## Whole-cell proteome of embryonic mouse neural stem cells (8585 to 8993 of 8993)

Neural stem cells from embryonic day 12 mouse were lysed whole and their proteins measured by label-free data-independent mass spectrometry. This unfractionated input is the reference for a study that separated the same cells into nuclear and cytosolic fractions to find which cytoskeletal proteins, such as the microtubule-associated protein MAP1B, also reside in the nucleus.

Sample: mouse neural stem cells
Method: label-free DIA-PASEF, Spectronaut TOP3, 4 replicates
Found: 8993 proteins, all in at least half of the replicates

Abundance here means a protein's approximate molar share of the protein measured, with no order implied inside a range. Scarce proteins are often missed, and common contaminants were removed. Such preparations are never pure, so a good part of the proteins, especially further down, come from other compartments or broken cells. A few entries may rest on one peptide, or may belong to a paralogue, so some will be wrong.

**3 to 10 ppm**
gene,name,usual location
Adgrf5,Adhesion G protein-coupled receptor F5,cell membrane
Ankrd16,Ankyrin repeat domain-containing protein 16,cytoplasm and nucleus
Anks3,Ankyrin repeat and SAM domain-containing protein 3,cell projection and cilium
Anxa1,Annexin A1,nucleus and cytoplasm
Arrdc1,Arrestin domain-containing protein 1,cell membrane
Asphd2,Aspartate beta-hydroxylase domain-containing protein 2,membrane
Aste1,Single-strand DNA endonuclease ASTE1,
Atp11a,Phospholipid-transporting ATPase IH,cell membrane and early endosome
Atp6v1e2,V-type proton ATPase subunit E 2,
Axin2,Axin-2,cytoplasm
Bahcc1,BAH and coiled-coil domain-containing protein 1,
Bcam,Basal cell adhesion molecule,cell membrane
Bdp1,Transcription factor TFIIIB component B'' homolog,nucleus
C1qc,Complement C1q subcomponent subunit C,secreted and cell surface
Cables1,CDK5 and ABL1 enzyme substrate 1,nucleus and cytoplasm
Camk1d,Calcium/calmodulin-dependent protein kinase type 1D,cytoplasm and nucleus
Camk2b,Calcium/calmodulin-dependent protein kinase type II subunit beta,cytoplasm and cytoskeleton
Caprin2,Caprin-2,cytoplasm and cell membrane
Catsperd,Cation channel sperm-associated auxiliary subunit delta,cell projection and cilium
Cbfa2t3,Protein CBFA2T3,nucleus and nucleolus
Ccn1,CCN family member 1,secreted
Cct6b,T-complex protein 1 subunit zeta-2,cytoplasm
Cd40,Tumor necrosis factor receptor superfamily member 5,cell membrane and secreted
Cdk20,Cyclin-dependent kinase 20,nucleus and cytoplasm
Cep72,Centrosomal protein of 72 kDa,cytoplasm and cytoskeleton
Cldn11,Claudin-11,cell junction and tight junction
Cmc1,COX assembly mitochondrial protein homolog,mitochondrion
Cnksr2,Connector enhancer of kinase suppressor of ras 2,cytoplasm and membrane
Cnksr3,Connector enhancer of kinase suppressor of ras 3,cytoplasm and apical cell membrane
Crip1,Cysteine-rich protein 1,
Csgalnact2,Chondroitin sulfate N-acetylgalactosaminyltransferase 2,Golgi
Cxxc4,CXXC-type zinc finger protein 4,cytoplasm
Dcaf17,DDB1- and CUL4-associated factor 17,membrane and nucleus
Dpp6,A-type potassium channel modulatory protein DPP6,cell membrane
Efr3a,Protein EFR3 homolog A,cell membrane and cytoplasm
Egfr,Epidermal growth factor receptor,cell membrane and endoplasmic reticulum
Elac1,Zinc phosphodiesterase ELAC protein 1,cytoplasm and cytosol
Elovl6,Very long chain fatty acid elongase 6,endoplasmic reticulum
Esco1,N-acetyltransferase ESCO1,nucleus and chromosome
Fam181b,Protein FAM181B,
Fam185a,Protein FAM185A,
Fam53c,Protein FAM53C,
Fbxo2,F-box only protein 2,cytoplasm and microsome membrane
Fggy,FGGY carbohydrate kinase domain-containing protein,
Fndc3b,Fibronectin type III domain-containing protein 3B,membrane
Glis2,Zinc finger protein GLIS2,nucleus and cytoplasm
Gpatch3,G patch domain-containing protein 3,nucleus and cytoplasm
Gpc3,Glypican-3,cell membrane
Gstt1,Glutathione S-transferase theta-1,cytoplasm and nucleus
H3c2,Histone H3.2,nucleus and chromosome
Hmgn3,High mobility group nucleosome-binding domain-containing protein 3,nucleus
Igfbp3,Insulin-like growth factor-binding protein 3,secreted
Igfbp7,Insulin-like growth factor-binding protein 7,secreted
Inhca,Inhibitor of carbonic anhydrase,secreted
Jakmip1,Janus kinase and microtubule-interacting protein 1,cytoplasm and cytoskeleton
Kics2,KICSTOR subunit 2,lysosome
Kif16b,Kinesin-like protein KIF16B,cytoplasm and cytoskeleton
Kif18a,Kinesin-like protein KIF18A,cell projection and ruffle
Kif26b,Kinesin-like protein KIF26B,cytoplasm and cytoskeleton
Klhl3,Kelch-like protein 3,cytoplasm and cytosol
Lcorl,Ligand-dependent nuclear receptor corepressor-like protein,nucleus
Loxl2,Lysyl oxidase homolog 2,secreted and extracellular space
Ltbp4,Latent-transforming growth factor beta-binding protein 4,secreted and extracellular space
Lyrm9,LYR motif-containing protein 9,
Map7,Ensconsin,cytoplasm and perinuclear region
Mcoln2,Mucolipin-2,cell membrane and lysosome
Micall1,MICAL-like protein 1,recycling endosome membrane and late endosome membrane
Mlx,Max-like protein X,cytoplasm and nucleus
Mtfmt,"Methionyl-tRNA formyltransferase, mitochondrial",mitochondrion
Mtnap1,Mitochondrial nucleoid-associated protein 1,mitochondrion
Nin,Ninein,cytoplasm and cytoskeleton
Nol3,Nucleolar protein 3,cytoplasm and mitochondrion
Nrk,Nik-related protein kinase,
Nt5m,"5'(3')-deoxyribonucleotidase, mitochondrial",mitochondrion
Nyap1,Neuronal tyrosine-phosphorylated phosphoinositide-3-kinase adapter 1,
Orai1,Calcium release-activated calcium channel protein 1,cell membrane and basolateral cell membrane
Pacsin1,Protein kinase C and casein kinase substrate in neurons protein 1,cytoplasm and cell projection
Pcdh8,Protocadherin-8,cell membrane and cell projection
Pidd1,p53-induced death domain-containing protein 1,cytoplasm and nucleus
Plxdc2,Plexin domain-containing protein 2,membrane
Polg2,DNA polymerase subunit gamma-2,mitochondrion
Polr3gl,DNA-directed RNA polymerase III subunit RPC7-like,nucleus
Prdm4,PR domain zinc finger protein 4,nucleus
Pycard,Apoptosis-associated speck-like protein containing a CARD,cytoplasm and inflammasome
Rbbp8,DNA endonuclease RBBP8,nucleus and chromosome
Rbks,Ribokinase,cytoplasm and nucleus
Reck,Reversion-inducing cysteine-rich protein with Kazal motifs,cell membrane
Rfx5,DNA-binding protein Rfx5,nucleus
Rmnd5b,E3 ubiquitin-protein transferase RMND5B,cytoplasm and cytosol
Scara3,Scavenger receptor class A member 3,endoplasmic reticulum and Golgi
Scn3b,Sodium channel regulatory subunit beta-3,cell membrane
Sema6d,Semaphorin-6D,cell membrane
Sergef,Secretion-regulating guanine nucleotide exchange factor,cytoplasm and nucleus
Serpina6,Corticosteroid-binding globulin,secreted
Sesn1,Sestrin-1,nucleus and cytoplasm
Sh3rf3,E3 ubiquitin-protein ligase SH3RF3,
Slc19a1,Reduced folate transporter,cell membrane and apical cell membrane
Slc25a21,Mitochondrial 2-oxodicarboxylate carrier,mitochondrion
Slc27a2,Long-chain fatty acid transport protein 2,endoplasmic reticulum and peroxisome
Slc35f2,Solute carrier family 35 member F2,membrane
Slc4a10,Sodium-driven chloride bicarbonate exchanger,basolateral cell membrane and apical cell membrane
Slc6a17,Sodium-dependent neutral amino acid transporter SLC6A17,cytoplasmic vesicle and secretory vesicle
Smim1,Small integral membrane protein 1,cell membrane
Smim11,Small integral membrane protein 11,membrane
Srr,Serine racemase,
St6gal2,"Beta-galactoside alpha-2,6-sialyltransferase 2",Golgi
Sting1,Stimulator of interferon genes protein,endoplasmic reticulum and cytoplasm
Stk36,Serine/threonine-protein kinase 36,cytoplasm and nucleus
Synpo,Synaptopodin,cytoplasm and cytoskeleton
Tasor2,Protein TASOR 2,
Tceal9,Transcription elongation factor A protein-like 9,nucleus
Tcn2,Transcobalamin-2,secreted
Thsd1,Thrombospondin type-1 domain-containing protein 1,endosome membrane and cell junction
Thsd7a,Thrombospondin type-1 domain-containing protein 7A,cell membrane and cell projection
Tjp3,Tight junction protein ZO-3,cell membrane and cell junction
Tmem132c,Transmembrane protein 132C,membrane
Trim68,E3 ubiquitin-protein ligase TRIM68,cytoplasm and perinuclear region
Ttc32,Tetratricopeptide repeat protein 32,
Tub,Tubby protein,cytoplasm and nucleus
Txlnb,Beta-taxilin,
Ubash3b,Ubiquitin-associated and SH3 domain-containing protein B,cytoplasm and nucleus
Ulk2,Serine/threonine-protein kinase ULK2,cytoplasmic vesicle membrane
Unc50,Protein unc-50 homolog,nucleus and Golgi
Wrn,Bifunctional 3'-5' exonuclease/ATP-dependent helicase WRN,nucleus and nucleolus
Wsb1,WD repeat and SOCS box-containing protein 1,
Zbtb20,Zinc finger and BTB domain-containing protein 20,nucleus
Zbtb44,Zinc finger and BTB domain-containing protein 44,nucleus
Zbtb6,Zinc finger and BTB domain-containing protein 6,nucleus
Zdhhc7,Palmitoyltransferase ZDHHC7,Golgi
Zfat,Zinc finger protein ZFAT,nucleus and cytoplasm
Zfx,Zinc finger X-chromosomal protein,nucleus
Zmat1,Zinc finger matrin-type protein 1,nucleus
Znf182,Zinc finger protein 182,nucleus
Znf280c,Zinc finger protein 280C,nucleus
Znf467,Zinc finger protein 467,nucleus
Znf691,Zinc finger protein 691,nucleus
Znf728,Zinc finger protein 728,
Zxdb,Zinc finger X-linked protein ZXDB,nucleus

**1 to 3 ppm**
gene,name,usual location
Abhd14a,Protein ABHD14A,cytoplasm and membrane
Adipor1,Adiponectin receptor protein 1,cell membrane
Adra2a,Alpha-2A adrenergic receptor,cell membrane
Akr1c21,Aldo-keto reductase family 1 member C21,cytoplasm
Anpep,Aminopeptidase N,cell membrane
Aplnr,Apelin receptor,cell membrane
Arhgef15,Rho guanine nucleotide exchange factor 15,cell projection and dendrite
Arhgef5,Rho guanine nucleotide exchange factor 5,nucleus and cytoplasm
Astn2,Astrotactin-2,membrane and perikaryon
Atp13a2,Polyamine-transporting ATPase 13A2,lysosome and late endosome membrane
Atp5mc1,"ATP synthase F(0) complex subunit C1, mitochondrial",mitochondrion
Atp6v1g2,V-type proton ATPase subunit G 2,melanosome and cytoplasmic vesicle
B3gntl1,Queuosine-tRNA galactosyltransferase,cytoplasm
Bex3,Protein BEX3,nucleus and cytoplasm
Bmp1,Bone morphogenetic protein 1,Golgi and secreted
Btg2,Protein BTG2,
Cabp1,Calcium-binding protein 1,
Cacna1a,Voltage-dependent P/Q-type calcium channel subunit alpha-1A,cell membrane
Cbarp,Voltage-dependent calcium channel beta subunit-associated regulatory protein,cytoplasmic vesicle and secretory vesicle
Cbr3,Carbonyl reductase [NADPH] 3,cytoplasm
Ccdc136,Coiled-coil domain-containing protein 136,cytoplasmic vesicle and secretory vesicle
Cchcr1,Coiled-coil alpha-helical rod protein 1,cytoplasm and nucleus
Cep128,Centrosomal protein of 128 kDa,cytoplasm and cytoskeleton
Cfap44,Cilia- and flagella-associated protein 44,cell projection and cilium
Clcn1,Chloride channel protein 1,cell membrane and sarcolemma
Clcn7,H(+)/Cl(-) exchange transporter 7,lysosome
Clmp,CXADR-like membrane protein,cell junction and tight junction
Clock,Circadian locomoter output cycles protein kaput,nucleus and cytoplasm
Cntnap1,Contactin-associated protein 1,membrane and cell junction
Coa6,Cytochrome c oxidase assembly factor 6 homolog,mitochondrion
Cobl,Protein cordon-bleu,cell membrane and cytoplasm
Col26a1,Collagen alpha-1(XXVI) chain,secreted and extracellular space
Coro2a,Coronin-2A,
Cpeb2,Cytoplasmic polyadenylation element-binding protein 2,cytoplasm
Cpt1c,Palmitoyl thioesterase CPT1C,synapse and cell projection
Crem,cAMP-responsive element modulator,nucleus and cytoplasm
Csrnp2,Cysteine/serine-rich nuclear protein 2,nucleus
Cx3cl1,Fractalkine,cell membrane and secreted
Dagla,Diacylglycerol lipase-alpha,cell membrane and cell projection
Dcbld1,"Discoidin, CUB and LCCL domain-containing protein 1",membrane
Dclre1b,5' exonuclease Apollo,chromosome and telomere
Dennd1b,DENN domain-containing protein 1B,cytoplasm and cytosol
Dennd4b,DENN domain-containing protein 4B,Golgi
Dpf3,Zinc finger protein DPF3,nucleus
E4f1,Transcription factor E4F1,nucleus and nucleoplasm
Eda,Ectodysplasin-A,cell membrane and secreted
Egflam,Pikachurin,secreted and extracellular space
Ehbp1l1,EH domain-binding protein 1-like protein 1,endosome and recycling endosome
Eif2ak1,Eukaryotic translation initiation factor 2-alpha kinase 1,cytoplasm
Elapor2,Endosome/lysosome-associated apoptosis and autophagy regulator family member 2,cell membrane
Elk4,ETS domain-containing protein Elk-4,nucleus
Emcn,Endomucin,membrane
Emilin1,EMILIN-1,secreted and extracellular space
Emilin2,EMILIN-2,secreted and extracellular space
Enox2,Ecto-NOX disulfide-thiol exchanger 2,cell membrane and secreted
Enpp1,Ectonucleotide pyrophosphatase/phosphodiesterase family member 1,cell membrane and basolateral cell membrane
Entpd7,Ectonucleoside triphosphate diphosphohydrolase 7,cytoplasmic vesicle membrane
Ephb3,Ephrin type-B receptor 3,cell membrane and cell projection
Epn3,Epsin-3,cytoplasm and cell cortex
Esrra,Steroid hormone receptor ERR1,nucleus and cytoplasm
Fabp3,"Fatty acid-binding protein, heart",cytoplasm
Fam117a,Protein FAM117A,
Fam13b,Protein FAM13B,
Fam20c,Extracellular serine/threonine protein kinase FAM20C,Golgi and secreted
Fam53b,Protein FAM53B,nucleus
Fancm,Fanconi anemia group M protein homolog,nucleus
Fblim1,Filamin-binding LIM protein 1,cell junction and focal adhesion
Fbn2,Fibrillin-2,secreted and extracellular space
Fbxl12,F-box/LRR-repeat protein 12,
Fbxl7,F-box/LRR-repeat protein 7,cytoplasm and cytoskeleton
Fbxo16,F-box only protein 16,
Fbxo41,F-box only protein 41,
Fbxw4,F-box/WD repeat-containing protein 4,
Fhit,Bis(5'-adenosyl)-triphosphatase,cytoplasm and nucleus
Flrt1,Leucine-rich repeat transmembrane protein FLRT1,cell membrane and endoplasmic reticulum
Foxo1,Forkhead box protein O1,cytoplasm and nucleus
Frat2,GSK-3-binding protein FRAT2,
Frrs1l,DOMON domain-containing protein FRRS1L,cell membrane and synapse
Fsbp,Fibrinogen silencer-binding protein,nucleus
Fsip1,Fibrous sheath-interacting protein 1,
Glt1d1,Glycosyltransferase 1 domain-containing protein 1,secreted
Gmfg,Glia maturation factor gamma,
Grid2,"Glutamate receptor ionotropic, delta-2",postsynaptic cell membrane
Gsx2,GS homeobox 2,nucleus
Hbp1,HMG box-containing protein 1,nucleus
Hebp2,Heme-binding protein 2,cytoplasm and mitochondrion
Hnmt,Histamine N-methyltransferase,cytoplasm
Hps6,BLOC-2 complex member HPS6,microsome membrane and cytoplasm
Hydin,Hydrocephalus-inducing protein,cell projection and cilium
Ifngr1,Interferon gamma receptor 1,cell membrane
Immp1l,Mitochondrial inner membrane protease subunit 1,mitochondrion
Ino80d,INO80 complex subunit D,nucleus
Itgb5,Integrin beta-5,cell membrane
Jrk,Jerky protein,nucleus
Kiaa0753,Protein moonraker,cytoplasm and cytoskeleton
Klf7,Krueppel-like factor 7,nucleus
Klk1b1,Kallikrein 1-related peptidase b1,
Krcc1,Lysine-rich coiled-coil protein 1,
Lpin1,Phosphatidate phosphatase LPIN1,mitochondrion and cytoplasm
Lrig2,Leucine-rich repeats and immunoglobulin-like domains protein 2,cell membrane and cytoplasm
Ltbr,Tumor necrosis factor receptor superfamily member 3,membrane
Macrod2,ADP-ribose glycohydrolase MACROD2,nucleus
Map3k2,Mitogen-activated protein kinase kinase kinase 2,cytoplasm and nucleus
Map3k3,Mitogen-activated protein kinase kinase kinase 3,
Mbd2,Methyl-CpG-binding domain protein 2,nucleus and chromosome
Mbp,Myelin basic protein,myelin membrane and cytoplasm
Mcrip2,MAPK regulated corepressor interacting protein 2,cytoplasm and stress granule
Mdm2,E3 ubiquitin-protein ligase Mdm2,nucleus and nucleoplasm
Mdm4,Protein Mdm4,nucleus
Med12l,Mediator of RNA polymerase II transcription subunit 12-like protein,nucleus
Megf6,Multiple epidermal growth factor-like domains protein 6,secreted
Met,Hepatocyte growth factor receptor,membrane
Mkks,Molecular chaperone MKKS,cytoplasm and cytoskeleton
Mknk2,MAP kinase-interacting serine/threonine-protein kinase 2,cytoplasm and nucleus
Mmp2,72 kDa type IV collagenase,secreted and extracellular space
Mrs2,"Magnesium transporter MRS2 homolog, mitochondrial",mitochondrion
Mtus2,Microtubule-associated tumor suppressor candidate 2 homolog,cytoplasm and cytoskeleton
Mxd3,Max dimerization protein 3,nucleus
N4bp3,NEDD4-binding protein 3,cytoplasmic vesicle and cell projection
Naprt,Nicotinate phosphoribosyltransferase,cytoplasm and cytosol
Ndrg1,Protein NDRG1,cytoplasm and cytosol
Neurog1,Neurogenin-1,nucleus
Nfkbil1,NF-kappa-B inhibitor-like protein 1,nucleus
Ngfr,Tumor necrosis factor receptor superfamily member 16,cell membrane and cytoplasm
Niban1,Protein Niban 1,cytoplasm and membrane
Nr4a2,Nuclear receptor subfamily 4 group A member 2,cytoplasm and nucleus
Nrif1,Neurotrophin receptor-interacting factor 1,cytoplasm and nucleus
Nudt18,8-oxo-dGDP phosphatase NUDT18,
Ocln,Occludin,cell membrane and cell junction
Ogfrl1,Opioid growth factor receptor-like protein 1,
Optn,Optineurin,cytoplasm and perinuclear region
P0C913,Overexpressed in colon carcinoma 1 protein homolog,
Palb2,Partner and localizer of BRCA2,nucleus
Pard6a,Partitioning defective 6 homolog alpha,cytoplasm and cell membrane
Parm1,Prostate androgen-regulated mucin-like protein 1 homolog,cell membrane and Golgi
Pdik1l,Serine/threonine-protein kinase PDIK1L,nucleus
Pdzd4,PDZ domain-containing protein 4,cytoplasm and cell cortex
Pkig,cAMP-dependent protein kinase inhibitor gamma,
Pkn3,Serine/threonine-protein kinase N3,nucleus and cytoplasm
Plat,Tissue-type plasminogen activator,secreted and extracellular space
Plpp2,Phospholipid phosphatase 2,membrane and cell membrane
Plppr2,Phospholipid phosphatase-related protein type 2,membrane
Polm,DNA-directed DNA/RNA polymerase mu,nucleus
Ppp1r14c,Protein phosphatase 1 regulatory subunit 14C,endomembrane system
Ppp1r1b,Protein phosphatase 1 regulatory subunit 1B,cytoplasm
Pprc1,Peroxisome proliferator-activated receptor gamma coactivator-related protein 1,nucleus
Prex2,"Phosphatidylinositol 3,4,5-trisphosphate-dependent Rac exchanger 2 protein",
Prkg1,cGMP-dependent protein kinase 1,cytoplasm
Prrx2,Paired mesoderm homeobox protein 2,nucleus
Ptgs1,Prostaglandin G/H synthase 1,microsome membrane and endoplasmic reticulum
Ptpro,Receptor-type tyrosine-protein phosphatase O,membrane
Ptprq,Phosphatidylinositol phosphatase PTPRQ,cell projection and stereocilium
Pxmp2,Peroxisomal membrane protein 2,peroxisome
Q8C4P0,Uncharacterized protein KIAA1958 homolog,
Q8R3C1,Uncharacterized protein C2orf42 homolog,
Q9D8N1,Uncharacterized protein C11orf24 homolog,cell membrane and Golgi
Rab5if,GEL complex subunit OPTI,endoplasmic reticulum and mitochondrion
Rab9b,Ras-related protein Rab-9B,cell membrane and cytoplasmic vesicle
Rasal3,RAS protein activator like-3,cytoplasm and cell cortex
Rasgef1b,Ras-GEF domain-containing family member 1B,early endosome and late endosome
Rasgrp1,RAS guanyl-releasing protein 1,cytoplasm and cytosol
Rbpms,RNA-binding protein with multiple splicing,nucleus and cytoplasm
Rflnb,Refilin-B,cytoplasm and cytoskeleton
Rftn2,Raftlin-2,cell membrane
Rigi,Antiviral innate immune response receptor RIG-I,cytoplasm and cell projection
Rnf122,RING finger protein 122,Golgi and endoplasmic reticulum
Rtkn,Rhotekin,
Runx1t1,Protein CBFA2T1,nucleus
Sall4,Sal-like protein 4,cytoplasm and nucleus
Scrt1,Transcriptional repressor scratch 1,nucleus
Scrt2,Transcriptional repressor scratch 2,nucleus
Scube2,"Signal peptide, CUB and EGF-like domain-containing protein 2",secreted and cell surface
Sema3a,Semaphorin-3A,secreted
Sema7a,Semaphorin-7A,cell membrane
Serpinf1,Pigment epithelium-derived factor,secreted and melanosome
Sgsm1,Small G protein signaling modulator 1,Golgi and cytoplasm
Shf,SH2 domain-containing adapter protein F,
Shld2,Shieldin complex subunit 2,chromosome
Shroom4,Protein Shroom4,cytoplasm and cytoskeleton
Skap2,Src kinase-associated phosphoprotein 2,cytoplasm
Slc12a6,Solute carrier family 12 member 6,cell membrane and basolateral cell membrane
Slc27a6,Long-chain fatty acid transport protein 6,cell membrane and sarcolemma
Slc30a10,Calcium/manganese antiporter SLC30A10,cell membrane and Golgi
Slc35c2,Solute carrier family 35 member C2,Golgi and endoplasmic reticulum
Slf2,SMC5-SMC6 complex localization factor protein 2,nucleus and pml body
Smim14,Small integral membrane protein 14,endoplasmic reticulum
Smim19,Small integral membrane protein 19,membrane
Snx13,Sorting nexin-13,early endosome membrane
Sparcl1,SPARC-like protein 1,secreted and extracellular space
Spon1,Spondin-1,secreted and extracellular space
Sprtn,DNA-dependent metalloprotease SPRTN,nucleus and chromosome
Ss18l1,Calcium-responsive transactivator,nucleus and chromosome
Stbd1,Starch-binding domain-containing protein 1,preautophagosomal structure membrane and endoplasmic reticulum
Sulf2,Extracellular sulfatase Sulf-2,endoplasmic reticulum and Golgi
Suv39h2,Histone-lysine N-methyltransferase SUV39H2,nucleus and chromosome
Tal1,T-cell acute lymphocytic leukemia protein 1 homolog,nucleus
Tbkbp1,TANK-binding kinase 1-binding protein 1,
Tcf7,Transcription factor 7,nucleus
Tctn1,Tectonic-1,cytoplasm and cytoskeleton
Tead3,Transcriptional enhancer factor TEF-5,nucleus
Tedc2,Tubulin epsilon and delta complex protein 2,cell projection and cilium
Tek,Angiopoietin-1 receptor,cell membrane and cell junction
Thsd4,Thrombospondin type-1 domain-containing protein 4,secreted and extracellular space
Tigd3,Tigger transposable element-derived protein 3,nucleus
Tigd5,Tigger transposable element derived 5,nucleus
Tmcc2,Transmembrane and coiled-coil domains protein 2,endoplasmic reticulum
Tmem121b,Transmembrane protein 121B,
Tnfaip3,Tumor necrosis factor alpha-induced protein 3,cytoplasm and nucleus
Tns2,Tensin-2,cell junction and focal adhesion
Tp73,Tumor protein p73,nucleus and cytoplasm
Triap1,TP53-regulated inhibitor of apoptosis 1,mitochondrion
Trim67,Tripartite motif-containing protein 67,cytoplasm and cytoskeleton
Trpm7,Transient receptor potential cation channel subfamily M member 7,cell membrane and cytoplasmic vesicle membrane
Vav3,Guanine nucleotide exchange factor VAV3,
Vldlr,Very low-density lipoprotein receptor,membrane and clathrin-coated pit
Wdr25,WD repeat-containing protein 25,
Wnt7a,Protein Wnt-7a,secreted and extracellular space
Wtip,Wilms tumor protein 1-interacting protein,cell junction and focal adhesion
Ydjc,Carbohydrate deacetylase,
Yipf1,Protein YIPF1,Golgi and late endosome membrane
Zdhhc9,Palmitoyltransferase ZDHHC9,endoplasmic reticulum and Golgi
Zfhx2,Zinc finger homeobox protein 2,nucleus
Zfhx4,Zinc finger homeobox protein 4,nucleus
Zfp11,Zinc finger protein 11,nucleus
Zfpm1,Zinc finger protein ZFPM1,nucleus
Zic1,Zinc finger protein ZIC 1,nucleus and cytoplasm
Znf142,Zinc finger protein 142,nucleus
Znf366,Zinc finger protein 366,nucleus
Znf382,Zinc finger protein 382,nucleus
Znf775,Zinc finger protein 775,nucleus
Znhit1,Zinc finger HIT domain-containing protein 1,nucleus

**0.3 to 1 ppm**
gene,protein name,usual location
Afap1l1,Actin filament-associated protein 1-like 1,cytoplasm and cell projection
Atp8b2,Phospholipid-transporting ATPase ID,cell membrane and endoplasmic reticulum
Bmal1,Basic helix-loop-helix ARNT-like protein 1,nucleus and cytoplasm
Cdadc1,Cytidine and dCMP deaminase domain-containing protein 1,cytoplasm and nucleus
Cenpn,Centromere protein N,nucleus and chromosome
Cgnl1,Cingulin-like protein 1,cell junction and tight junction
Cmc2,COX assembly mitochondrial protein 2 homolog,mitochondrion
Dse,Dermatan-sulfate epimerase,endoplasmic reticulum and Golgi
Ebf1,Transcription factor COE1,nucleus
Gria3,Glutamate receptor 3,cell membrane and postsynaptic cell membrane
H1-6,Histone H1t,nucleus and chromosome
Magel2,MAGE-like protein 2,early endosome and cytoplasm
Mapkapk3,MAP kinase-activated protein kinase 3,nucleus and cytoplasm
Mettl25b,Methyltransferase-like protein 25B,membrane
Msh4,MutS protein homolog 4,chromosome
Mt2,Metallothionein-2,
Mt3,Metallothionein-3,
Nhlrc1,E3 ubiquitin-protein ligase NHLRC1,endoplasmic reticulum and nucleus
Nptxr,Neuronal pentraxin receptor,membrane
Nrif2,Neurotrophin receptor-interacting factor 2,cytoplasm and nucleus
Pdgfc,Platelet-derived growth factor C,cytoplasm and cytosol
Perm1,PGC-1 and ERR-induced regulator in muscle protein 1,cytoplasm and nucleus
Rit1,GTP-binding protein Rit1,cell membrane
Setdb2,Histone-lysine N-methyltransferase SETDB2,nucleus and chromosome
Slc25a18,Mitochondrial glutamate carrier 2,mitochondrion
Slc29a3,Equilibrative nucleoside transporter 3,lysosome and late endosome membrane
Slc45a4,Solute carrier family 45 member 4,membrane
Slc6a13,Sodium- and chloride-dependent GABA transporter 2,cell membrane and basolateral cell membrane
Star,"Steroidogenic acute regulatory protein, mitochondrial",mitochondrion
Stat6,Signal transducer and transcription activator 6,cytoplasm and nucleus
Tbx18,T-box transcription factor TBX18,nucleus
Tie1,Tyrosine-protein kinase receptor Tie-1,cell membrane
Trim71,E3 ubiquitin-protein ligase TRIM71,cytoplasm and p-body

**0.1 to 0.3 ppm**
gene,name,usual location
Cbln1,Cerebellin-1,secreted and postsynaptic cell membrane
Gng8,Guanine nucleotide-binding protein G(I)/G(S)/G(O) subunit gamma-8,cell membrane
Matk,Megakaryocyte-associated tyrosine-protein kinase,cytoplasm and membrane
Neil1,Endonuclease 8-like 1,cytoplasm and cytoskeleton
Pappa,Pappalysin-1,secreted
Tfap2a,Transcription factor AP-2-alpha,nucleus

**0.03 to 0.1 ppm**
symbol,name,usual location
Tmem42,Transmembrane protein 42,membrane